**Octulose monophosphate**

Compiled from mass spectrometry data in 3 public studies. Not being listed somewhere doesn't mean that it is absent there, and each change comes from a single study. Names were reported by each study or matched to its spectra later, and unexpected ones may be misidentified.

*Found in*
* blood plasma (Homo sapiens) [1 study]
* prostate (Homo sapiens) [1 study]
* cerebrospinal fluid (Homo sapiens) [1 study]